Pseudomonas aeruginosa PA0020 LysM domain-containing protein

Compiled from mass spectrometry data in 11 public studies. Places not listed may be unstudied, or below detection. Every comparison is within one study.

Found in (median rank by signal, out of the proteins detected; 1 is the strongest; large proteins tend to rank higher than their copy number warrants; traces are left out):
  cultured cells (Pseudomonas aeruginosa with Pseudomonas phage WCHPA-P1) — #660 of 3400 (1 study)
  intracellular in epithelial cells (Pseudomonas aeruginosa with Homo sapiens) — #770 of 4200 (1 study)
  cultured cells — #690 of 3100 (8 studies, middle half 620 to 770)
  cultured cells (Pseudomonas aeruginosa with Pseudomonas phage phiKZ) — #900 of 3000 (2 studies, 670 to 1100)

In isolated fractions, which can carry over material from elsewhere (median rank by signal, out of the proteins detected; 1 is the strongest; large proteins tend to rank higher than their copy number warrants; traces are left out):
  cultured cells, cell surface — #230 of 930 (1 study)

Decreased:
  Pseudomonas aeruginosa clinical isolate LESB58 grown in cation-adjusted Mueller-Hinton broth; piperacillin (4 h) vs untreated 4 h control: 1.5× (n=4)